**Rattus norvegicus NmrA-like family domain-containing protein 1 (Nmral1)**

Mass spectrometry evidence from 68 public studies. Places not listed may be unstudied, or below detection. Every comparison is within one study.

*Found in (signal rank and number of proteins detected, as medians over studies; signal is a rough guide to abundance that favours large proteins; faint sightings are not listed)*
PC12 cells: #620 of 3600 (3 studies, 470 to 940)
INS-1 cells: #850 of 5000 (1 study)
INS-1 832/13 cells: #680 of 3200 (1 study)
cerebellum molecular layer: #920 of 5100 (1 study)
heart primordium: #1100 of 7200 (1 study)
thymus: #870 of 3800 (1 study)
INS-1E cells: #1100 of 6300 (2 studies, 790 to 1500)
primitive heart tube: #1300 of 7100 (1 study)
cerebellar white matter: #1100 of 4900 (1 study)
ovary: #810 of 2400 (1 study)
cultured neuronal cells: #1400 of 6300 (1 study)
cerebrospinal fluid: #580 of 990 (1 study)
cortical neurons: #1300 of 4700 (1 study)
lung: #1700 of 7600 (2 studies, 1400 to 2000)
kidney tubules: #1600 of 5900 (1 study)
submandibular gland: #1500 of 4700 (1 study)
kidney: #1400 of 4000 (6 studies, 1100 to 1900)
glomerulus: #1800 of 6200 (1 study)
astrocytes: #1500 of 3700 (1 study)
brain: #1300 of 2800 (7 studies, 1200 to 1900)
oligodendrocyte precursor cells: #1400 of 3400 (1 study)
nucleus accumbens: #1900 of 5900 (2 studies, 1300 to 2600)
liver: #1500 of 3400 (9 studies, middle half 1400 to 1600)
visual cortex: #1100 of 1900 (1 study)
spermatids: #1700 of 4200 (1 study)
urine: #1200 of 1900 (1 study)
cardiomyocytes: #1900 of 4700 (2 studies, 1400 to 2400)
hippocampus: #1900 of 4600 (8 studies, middle half 1600 to 2200)
spleen: #1500 of 2600 (1 study)
spinal cord: #2000 of 4900 (3 studies, 1500 to 2300)
medial amygdala: #1900 of 4500 (1 study)
trigeminal ganglion: #2000 of 4800 (1 study)
spermatocytes: #2000 of 4300 (1 study)
cochlea: #1300 of 2000 (1 study)
lateral septum: #1900 of 3800 (1 study)
cerebral cortex: #2000 of 3900 (1 study)
NR8383 cells: #2600 of 6000 (1 study)
neocortex: #1900 of 3300 (1 study)
neurointermediate lobe of pituitary: #2900 of 7400 (2 studies, 2400 to 3300)
medial prefrontal cortex: #2300 of 4500 (1 study)
frontal cortex: #2600 of 5800 (2 studies, 2100 to 3000)
testis: #1800 of 2900 (3 studies, 1500 to 2000)
right atrium: #2700 of 5700 (1 study)
Sertoli cells: #2500 of 4400 (1 study)
left atrium: #2900 of 5600 (1 study)
RCS cells: #2300 of 3400 (1 study)
prostate: #2500 of 3900 (1 study)
left ventricle: #3100 of 5400 (1 study)
right ventricle: #3200 of 5300 (1 study)
bone marrow mesenchymal stromal cells: #3800 of 7300 (1 study)
heart: #3700 of 6500 (2 studies, 2800 to 4500)

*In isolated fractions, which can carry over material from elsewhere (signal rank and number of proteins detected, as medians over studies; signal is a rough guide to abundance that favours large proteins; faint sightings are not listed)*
INS-1E cells, cytoplasm: #620 of 6800 (1 study)

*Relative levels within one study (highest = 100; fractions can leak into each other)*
kidney 100, testis 89, lung 82, skeletal muscle 31
fractions of INS-1E cells: cytoplasm 100, whole 25, nucleus 1, membranes 1

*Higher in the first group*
3 days of differentiation vs undifferentiated myoblasts [membrane-enriched fraction of rat L6 myoblast cell line differentiated into myotubes]: 1.4x (n=3)
7-day myotubes vs undifferentiated myoblasts [membrane-enriched fraction of rat L6 myoblast cell line differentiated into myotubes]: 1.7x (n=3)

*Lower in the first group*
angiotumoroid (tumor cells plus microvascular fragments) vs tumor cell spheroid [angiotumoroids of primary rat breast tumor cells co-cultured with adipose-derived microvascular fragments in low-attachment culture vs spheroids of primary rat breast tumor cells grown in low-attachment culture]: 1.8x (n=4)

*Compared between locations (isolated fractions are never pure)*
defect callus with scaffold vs contralateral bone, non-diabetic rats, 21 days [femoral bone tissue of rats]: 1.4x lower (n=4)
defect callus with scaffold vs contralateral bone, diabetic rats, 21 days [femoral bone tissue of rats]: 1.9x lower (n=4)
cytoplasm vs total lysate [Rattus norvegicus INS-1E cells]: 2.8x higher (n=3)
membrane fraction vs total lysate [Rattus norvegicus INS-1E cells]: 49x lower (n=3)
nucleus vs total lysate [Rattus norvegicus INS-1E cells]: 22x lower (n=3)
leg muscle vs kidney [Rattus norvegicus]: 2.9x lower (n=4)